vps35 (Vacuolar protein sorting-associated protein 35) in Schizosaccharomyces pombe

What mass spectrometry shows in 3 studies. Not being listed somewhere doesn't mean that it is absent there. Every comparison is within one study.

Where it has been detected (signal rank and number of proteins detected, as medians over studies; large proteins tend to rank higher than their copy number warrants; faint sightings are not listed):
cultured cells  #1200 of 3000 (2 studies, 1100 to 1200)

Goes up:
fission yeast p41-nmt1:slp1 cells grown in EMM | thiamine (4 h, slp1 repression) vs 0 h | 1.7× (n=4)
fission yeast p41-nmt1:slp1 cells grown in EMM | thiamine (5 h, slp1 repression) vs 0 h | 1.6× (n=4)
fission yeast p41-nmt1:slp1 cells grown in EMM | thiamine (6 h, slp1 repression) vs 0 h | 1.7× (n=4)
Schizosaccharomyces pombe whole-cell lysates | phosphate-free medium for 12 h vs before starvation | 1.4×
Schizosaccharomyces pombe whole-cell lysates | phosphate-free medium for 24 h vs before starvation | 1.7×